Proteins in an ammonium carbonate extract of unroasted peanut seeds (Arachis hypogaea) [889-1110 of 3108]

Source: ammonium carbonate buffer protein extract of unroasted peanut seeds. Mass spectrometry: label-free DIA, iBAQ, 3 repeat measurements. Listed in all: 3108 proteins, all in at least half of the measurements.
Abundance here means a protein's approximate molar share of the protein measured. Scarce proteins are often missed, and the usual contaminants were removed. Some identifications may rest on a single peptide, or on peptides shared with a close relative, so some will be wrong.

889. Ahy_A10g050758, Ubiquinol-cytochrome C reductase hinge domain-containing protein [21 ppm]
890. A0A444X619, Eukaryotic translation initiation factor 3 subunit B [21 ppm]
891. Ahy_B04g073551, Glycosyltransferase [20 ppm]
892. A0A445AY05, Uncharacterized protein [20 ppm]
893. Ahy_A03g011098, protein-disulfide reductase [20 ppm]
894. Ahy_B04g068944, ATP synthase subunit epsilon [20 ppm]
895. Ahy_B05g078855, UDP-glucose 4-epimerase [20 ppm]
896. Ahy_A03g013984, Cytochrome P450 [20 ppm]
897. Ahy_A09g041436, Legume lectin domain-containing protein [20 ppm]
898. PFK, ATP-dependent 6-phosphofructokinase [20 ppm]
899. Ahy_B06g086093, RNA helicase [20 ppm]
900. Ahy_A03g016687, Alpha-L-arabinofuranosidase B arabinose-binding domain-containing protein [20 ppm]
901. Ahy_B04g071030, Uncharacterized protein [20 ppm]
902. A0A444X2M0, Acyl-[acyl-carrier-protein] desaturase [20 ppm]
903. Ahy_A10g048308, protein-serine/threonine phosphatase [20 ppm]
904. Ahy_A03g010485, Leucine-rich repeat-containing N-terminal plant-type domain-containing protein [20 ppm]
905. A0A445ANY9, C2 domain-containing protein [20 ppm]
906. A0A445A2A0, Translation machinery-associated protein 22 [20 ppm]
907. A0A445BEC7, Coatomer subunit delta [20 ppm]
908. A0A445BP56, Large ribosomal subunit protein uL18 C-terminal eukaryotes domain-containing protein [20 ppm]
909. Ahy_A01g001621, cytokinin dehydrogenase [20 ppm]
910. Ahy_B03g068334, Amidohydrolase-related domain-containing protein [20 ppm]
911. A0A444WZC7, Thionin-like protein [20 ppm]
912. A0A444YD85, Aquaporin [20 ppm]
913. A0A445C1M9, Peptidase A1 domain-containing protein [20 ppm]
914. Ahy_B09g094710, 26.5 kDa heat shock protein [20 ppm]
915. A0A445D9W3, DNA repair protein RAD23 [19 ppm]
916. Ahy_A04g017086, Enoyl reductase (ER) domain-containing protein [19 ppm]
917. Ahy_A02g005847, UspA domain-containing protein [19 ppm]
918. Ahy_A04g017877, 3-deoxy-8-phosphooctulonate synthase [19 ppm]
919. Ahy_A04g021041, Ras-related protein RABB1c [19 ppm]
920. A0A445A722, SHSP domain-containing protein [19 ppm]
921. Ahy_B09g099960, D-3-phosphoglycerate dehydrogenase [19 ppm]
922. Ahy_A01g000611, TATA-binding protein interacting (TIP20) domain-containing protein [19 ppm]
923. Ahy_A04g018086, Reticulon-like protein [19 ppm]
924. Ahy_A05g023462, Sirohydrochlorin ferrochelatase [19 ppm]
925. A0A444ZK96, argininosuccinate synthase [19 ppm]
926. Ahy_A03g014671, homogentisate 1,2-dioxygenase [19 ppm]
927. Ahy_B08g089056, Xylose isomerase [19 ppm]
928. Ahy_B01g053044, Formamidase [19 ppm]
929. A0A445BSX3, Delta-aminolevulinic acid dehydratase [19 ppm]
930. A0A444Z1W1, eRF1 domain-containing protein [19 ppm]
931. A0A444YXP2, HMA domain-containing protein [19 ppm]
932. Ahy_B01g055664, Uncharacterized protein [19 ppm]
933. Ahy_A01g003272, Cytochrome c oxidase subunit 6a [19 ppm]
934. A0A0A6ZDY1, Peptidyl-prolyl cis-trans isomerase [19 ppm]
935. Ahy_B06g080291, S-formylglutathione hydrolase [19 ppm]
936. Ahy_A07g036946, Glutathione S-transferase [19 ppm]
937. A0A444YCZ5, Serine/threonine-protein phosphatase [19 ppm]
938. Ahy_B08g090339, Amine oxidase [19 ppm]
939. Ahy_B06g080629, Uncharacterized protein [19 ppm]
940. A0A444X7W4, procollagen-proline 4-dioxygenase [19 ppm]
941. Ahy_A02g008935, Proteinase inhibitor [18 ppm]
942. Ahy_B06g081002, AB hydrolase-1 domain-containing protein [18 ppm]
943. Ahy_A02g007303, NAD(P)-binding domain-containing protein [18 ppm]
944. A0A444X673, NAD(P)-binding domain-containing protein [18 ppm]
945. Ahy_A03g015851, DUF4149 domain-containing protein [18 ppm]
946. A0AA51Z3N2, UGT79B160 [18 ppm]
947. Ahy_A03g014862, UspA domain-containing protein [18 ppm]
948. A0A444ZUB3, Glutathione peroxidase [18 ppm]
949. Ahy_A02g005746, Sucrose-phosphatase [18 ppm]
950. Ahy_B03g068118, Coatomer subunit gamma [18 ppm]
951. Ahy_A09g041871, Serine carboxypeptidase S28 family protein [18 ppm]
952. A0A445B239, phosphoribosylaminoimidazolesuccinocarboxamide synthase [18 ppm]
953. Ahy_B03g063224, Vesicle-fusing ATPase [18 ppm]
954. Ahy_B03g062125, Stress up-regulated Nod 19 protein [18 ppm]
955. A0A444X6V8, Prefoldin subunit [18 ppm]
956. Ahy_A10g048141, Eukaryotic translation initiation factor 3 subunit L [18 ppm]
957. Ahy_A07g031510, Water stress and hypersensitive response domain-containing protein [18 ppm]
958. Ahy_A04g020325, Transcription factor Pur-alpha 1 [18 ppm]
959. A0A444ZB39, Ubiquitin-specific protease family C19-related protein [18 ppm]
960. Ahy_A02g008880, Signal recognition particle 9 kDa protein [18 ppm]
961. DS421_19g666560, Pi starvation-induced protein [18 ppm]
962. A0A444Z2H3, Nucleotidyl transferase domain-containing protein [18 ppm]
963. A0A445C9C7, Glycosyl hydrolase family 13 catalytic domain-containing protein [18 ppm]
964. Ahy_B06g085832, Uncharacterized protein [18 ppm]
965. Ahy_A02g005555, RNA helicase [17 ppm]
966. Ahy_B03g063845, Amidase domain-containing protein [17 ppm]
967. A0A445AUJ2, RNase III domain-containing protein [17 ppm]
968. Ahy_A02g009746, Uncharacterized protein [17 ppm]
969. A0A445ATF2, PCI domain-containing protein [17 ppm]
970. A0A444Y0G1, Sulfurtransferase [17 ppm]
971. Ahy_B03g063526, ATP synthase 24 kDa subunit, mitochondrial [17 ppm]
972. A0A445ADP2, C2 domain-containing protein [17 ppm]
973. A0A444ZH12, RNA helicase [17 ppm]
974. Ahy_A06g027750, Uncharacterized protein [17 ppm]
975. Ahy_A06g030345, Sulfite oxidase [17 ppm]
976. A0A445C158, Elongation factor 1-gamma [17 ppm]
977. Ahy_B04g068887, Eukaryotic translation initiation factor 3 subunit K [17 ppm]
978. Ahy_B10g104980, Aminotransferase class I/classII domain-containing protein [17 ppm]
979. Ahy_A03g014492, Malic enzyme [17 ppm]
980. Ahy_A09g041801, Splicing factor 3B subunit [17 ppm]
981. A0A445AHQ1, HP domain-containing protein [17 ppm]
982. Ahy_B09g100169, Stem-specific protein [17 ppm]
983. A0A444XMJ3, Aromatic amino acid beta-eliminating lyase/threonine aldolase domain-containing protein [17 ppm]
984. Ahy_B10g101737, Very-long-chain 3-oxoacyl-CoA reductase [17 ppm]
985. A0A445ABP2, Remorin C-terminal domain-containing protein [17 ppm]
986. A0A444Y1X8, Isocitrate dehydrogenase [17 ppm]
987. A0A444XB51, 14-3-3 domain-containing protein [17 ppm]
988. Ahy_B08g091648, Glutathione S-transferase [17 ppm]
989. Ahy_B01g051409, EF-hand domain-containing protein [17 ppm]
990. Ahy_B03g063097, Actin [17 ppm]
991. Ahy_B06g084586, serine--tRNA ligase [17 ppm]
992. A0A445AH09, HMA domain-containing protein [17 ppm]
993. Ahy_A09g045988, Protein mago nashi isogeny [17 ppm]
994. Ahy_B05g075276, Beta-glucosidase [17 ppm]
995. Ahy_A08g039856, J domain-containing protein [17 ppm]
996. A0A444XZE1, U-box domain-containing protein [17 ppm]
997. A0A444WP95, Coatomer subunit epsilon [17 ppm]
998. A0A444YJH3, ATP citrate synthase [17 ppm]
999. Ahy_Scaffold1g107000, KOW domain-containing protein [17 ppm]
1000. Ahy_B09g098674, Probable 6-phosphogluconolactonase [17 ppm]
1001. Ahy_A03g010247, Pyruvate dehydrogenase E1 component subunit beta [17 ppm]
1002. A0A445ANG1, FAS1 domain-containing protein [17 ppm]
1003. Ahy_A09g041504, ATP synthase subunit d, mitochondrial [17 ppm]
1004. Ahy_B03g062442, Small nuclear ribonucleoprotein Sm D2 [17 ppm]
1005. A0A444YDX9, Thioredoxin domain-containing protein [17 ppm]
1006. A0A445AM45, Uncharacterized protein [17 ppm]
1007. Ahy_B05g073905, Heat shock protein 90 [17 ppm]
1008. A0A444XA21, HpcH/HpaI aldolase/citrate lyase domain-containing protein [17 ppm]
1009. Ahy_A05g021850, Fructose-1,6-bisphosphatase, cytosolic [17 ppm]
1010. A0A444ZB47, V-type proton ATPase catalytic subunit A [16 ppm]
1011. Ahy_B01g051404, Uncharacterized protein [16 ppm]
1012. Ahy_A01g001069, Thiaminase-2/PQQC domain-containing protein [16 ppm]
1013. A0A444WP10, Coatomer subunit epsilon [16 ppm]
1014. ara h 1, Ara h 1 allergen [16 ppm]
1015. A0A444Z613, Uncharacterized protein [16 ppm]
1016. A0A444ZM49, Pyruvate dehydrogenase E1 component subunit beta [16 ppm]
1017. Ahy_A10g051089, Eukaryotic translation initiation factor 3 subunit D [16 ppm]
1018. Ahy_B06g080596, Sucrose synthase [16 ppm]
1019. Ahy_B03g063251, AB hydrolase-1 domain-containing protein [16 ppm]
1020. Ahy_B06g085268, Abscisic acid receptor [16 ppm]
1021. A0A445ANU2, 40S ribosomal protein S8 [16 ppm]
1022. A0A444XW86, RHOMBOID-like protein [16 ppm]
1023. Ahy_A07g031085, Glucose-1-phosphate adenylyltransferase [16 ppm]
1024. Ahy_A01g002781, Uncharacterized protein [16 ppm]
1025. Ahy_B03g063470, alanine--glyoxylate transaminase [16 ppm]
1026. Ahy_A07g036249, Dehydrin [16 ppm]
1027. Ahy_A03g016950, Lactoylglutathione lyase [16 ppm]
1028. A0A444WTJ5, SKP1-like protein [16 ppm]
1029. A0A444XYQ7, Uncharacterized protein [16 ppm]
1030. Ahy_B09g099949, 66 kDa stress protein [16 ppm]
1031. A0A444YQ98, non-reducing end alpha-L-arabinofuranosidase [16 ppm]
1032. A0A445DZC1, Trafficking protein particle complex subunit [16 ppm]
1033. A0A444ZYD9, Uncharacterized protein [16 ppm]
1034. A0A445DM93, Stress up-regulated Nod 19 protein [16 ppm]
1035. A0A445BLW6, CP12 domain-containing protein [16 ppm]
1036. A0A444Y6V2, Protein kinase domain-containing protein [16 ppm]
1037. A0A444Y4H6, phosphoribosylformylglycinamidine synthase [16 ppm]
1038. A0A444WR07, UBX domain-containing protein [16 ppm]
1039. Ahy_A04g018072, UDP-arabinopyranose mutase [16 ppm]
1040. Ahy_B05g075290, H15 domain-containing protein [16 ppm]
1041. Ahy_A06g027289, S-adenosylmethionine synthase [16 ppm]
1042. Ahy_A02g005025, DUF6817 domain-containing protein [16 ppm]
1043. Ahy_B03g068595, Protein argonaute [16 ppm]
1044. Ahy_A04g021520, Oil body-associated protein 1A [16 ppm]
1045. A0A445AUM7, Serine aminopeptidase S33 domain-containing protein [16 ppm]
1046. A0A444ZCK8, RRM domain-containing protein [16 ppm]
1047. Ahy_A03g010753, C2 NT-type domain-containing protein [16 ppm]
1048. A0A445DKW1, HpcH/HpaI aldolase/citrate lyase domain-containing protein [16 ppm]
1049. A0A444YGL9, tryptophan synthase [16 ppm]
1050. Ahy_A09g043631, Uncharacterized protein [16 ppm]
1051. DS421_19g635340, Ankyrin repeat domain-containing protein 2B [15 ppm]
1052. A0A444ZRP5, Uncharacterized protein [15 ppm]
1053. Ahy_A09g042573, Lipoxygenase domain-containing protein [15 ppm]
1054. A0A444XCX0, ubiquitinyl hydrolase 1 [15 ppm]
1055. A0A444Y475, Uncharacterized protein [15 ppm]
1056. E9LFE7, 7S conarachin [15 ppm]
1057. A0A445ASA2, Ubiquitin carboxyl-terminal hydrolase [15 ppm]
1058. A0A444X559, DNA/RNA-binding protein Alba-like domain-containing protein [15 ppm]
1059. Ahy_B04g070191, Bet v I/Major latex protein domain-containing protein [15 ppm]
1060. A0A444YMM6, Ras-related protein [15 ppm]
1061. Ahy_A04g019038, Ferritin [15 ppm]
1062. A0A445CM22, Eukaryotic translation initiation factor 3 subunit C [15 ppm]
1063. A0A444XV48, BRO1 domain-containing protein [15 ppm]
1064. A0A444Y772, EF-hand domain-containing protein [15 ppm]
1065. Ahy_B10g105960, allene-oxide cyclase [15 ppm]
1066. Ahy_B10g105324, Alpha-mannosidase [15 ppm]
1067. Ahy_A07g033729, Aldehyde dehydrogenase [15 ppm]
1068. A0A444X0B2, T-complex protein 1 subunit epsilon [15 ppm]
1069. A0A444YUG4, Serine/arginine-rich splicing factor [15 ppm]
1070. Ahy_A04g017560, Complex 1 LYR protein domain-containing protein [15 ppm]
1071. A0A444Z1W0, Protein argonaute [15 ppm]
1072. Ahy_A07g031765, pyruvate decarboxylase [15 ppm]
1073. Ahy_A07g034508, AAA+ ATPase domain-containing protein [15 ppm]
1074. Ahy_B03g063306, Uncharacterized protein [15 ppm]
1075. Ahy_A02g005612, Uncharacterized protein [15 ppm]
1076. Ahy_A05g022821, Aldose 1-epimerase [15 ppm]
1077. A0A445AQU8, Subtilisin-like protease SBT1.7 [15 ppm]
1078. A0A444YZJ8, ATP-dependent 6-phosphofructokinase [15 ppm]
1079. A0A444ZTI1, Annexin [15 ppm]
1080. Ahy_A01g003961, 26S proteasome regulatory subunit RPN10 [15 ppm]
1081. A0A444ZVN8, oligopeptidase A [15 ppm]
1082. A0A444Y3L2, Translocon Sec61/SecY plug domain-containing protein [15 ppm]
1083. A0A444YYF0, Damage-control phosphatase ARMT1-like metal-binding domain-containing protein [15 ppm]
1084. Ahy_B02g057337, Alcohol dehydrogenase N-terminal domain-containing protein [15 ppm]
1085. Ahy_Scaffold7g108325, AP2/ERF domain-containing protein [15 ppm]
1086. Ahy_A06g027763, Cupin type-1 domain-containing protein [15 ppm]
1087. A0A444X155, N-acetyltransferase domain-containing protein [15 ppm]
1088. Ahy_B06g081053, Lysosomal beta A mannosidase [15 ppm]
1089. A0A445B7S3, Resistance protein [14 ppm]
1090. A0A444XBK3, 21 kDa protein [14 ppm]
1091. Ahy_A10g047029, MGS-like domain-containing protein [14 ppm]
1092. Ahy_B08g090028, Prefoldin subunit [14 ppm]
1093. A0A445EFE4, H15 domain-containing protein [14 ppm]
1094. Ahy_A06g028204, Complex III subunit 9 [14 ppm]
1095. Ahy_A03g016238, EF-hand domain-containing protein [14 ppm]
1096. Ahy_A05g022040, Fe2OG dioxygenase domain-containing protein [14 ppm]
1097. Ahy_B03g067309, Patellin-3 [14 ppm]
1098. A0A444YGG9, Glutathione reductase [14 ppm]
1099. Ahy_B05g074819, Uncharacterized protein [14 ppm]
1100. A0A444Y8S7, Glutaredoxin-dependent peroxiredoxin [14 ppm]
1101. DS421_19g648370, ATP synthase subunit delta [14 ppm]
1102. A0A444YDW0, indole-3-glycerol-phosphate synthase [14 ppm]
1103. Ahy_B06g081995, Eukaryotic translation initiation factor 3 subunit A [14 ppm]
1104. Ahy_A01g000462, Ribosomal protein eL8/eL30/eS12/Gadd45 domain-containing protein [14 ppm]
1105. Ahy_A07g033439, Profilin [14 ppm]
1106. A0A444Y958, TauD/TfdA-like domain-containing protein [14 ppm]
1107. Ahy_B02g060558, Uncharacterized protein [14 ppm]
1108. DS421_19g671500, Dihydrolipoamide acetyltransferase component of pyruvate dehydrogenase complex [14 ppm]
1109. A0A444ZKS3, Elongation factor P [14 ppm]
1110. Ahy_A05g022159, Uncharacterized protein [14 ppm]